Cricetulus griseus I79_016049 Serine palmitoyltransferase 1

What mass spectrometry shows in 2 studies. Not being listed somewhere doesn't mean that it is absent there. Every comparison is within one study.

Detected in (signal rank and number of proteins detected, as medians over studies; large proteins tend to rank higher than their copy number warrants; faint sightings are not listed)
CHO-K1GS cells	#1600 of 4700 (1 study)
CHO-K1 cells	#1800 of 5000 (2 studies, 1800 to 1900)

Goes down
stationary phase (168 h) vs exponential growth phase (96 h) — non-antibody-producing CHO-K1GS cells grown in shake-flask culture — 1.6x (n=4)